Title: Cricetulus griseus Nutf2 – Nuclear transport factor 2

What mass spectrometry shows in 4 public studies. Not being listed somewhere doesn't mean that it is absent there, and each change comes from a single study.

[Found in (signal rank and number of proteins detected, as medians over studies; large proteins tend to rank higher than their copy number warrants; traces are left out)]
  CHO-K1 cells; rank 850 of 4400 (3 studies, 800 to 1300)
  CHO-K1GS cells; rank 1900 of 4700 (1 study)

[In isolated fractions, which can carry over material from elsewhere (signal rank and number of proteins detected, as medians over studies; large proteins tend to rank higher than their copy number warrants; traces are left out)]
  CHO cells, culture medium; rank 220 of 1400 (1 study)